# CG1440, Bleomycin hydrolase, Drosophila melanogaster [A8JV22]

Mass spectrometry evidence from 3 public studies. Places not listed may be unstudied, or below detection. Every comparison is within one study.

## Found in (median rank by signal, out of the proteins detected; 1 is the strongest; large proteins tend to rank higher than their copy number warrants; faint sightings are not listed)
* midgut [#120 of 1400 (1 study)]
* male accessory gland [#320 of 1500 (1 study)]
* whole body [#690 of 3100 (1 study)]
* female reproductive tract [#1100 of 1700 (1 study)]